## gtf-2f1 Transcription initiation factor IIF subunit alpha, Caenorhabditis elegans [Q17558]

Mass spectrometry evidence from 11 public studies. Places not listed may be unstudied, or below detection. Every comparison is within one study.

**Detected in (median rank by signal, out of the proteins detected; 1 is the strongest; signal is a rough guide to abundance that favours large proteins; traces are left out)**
- embryo; #1200 of 1900 (1 study)
- gonad; #1600 of 2500 (1 study)
- whole organism; #2100 of 4300 (4 studies, 1700 to 2600)
- whole animal; #2500 of 5000 (3 studies, 960 to 2500)
- young adult; #3100 of 4900 (1 study)

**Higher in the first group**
- insoluble fraction of lysate from non-synchronized hsp-17 deletion Caenorhabditis elegans heated at 37 °C; added Hsp16.2 vs no added chaperone: 3.2x (n=4)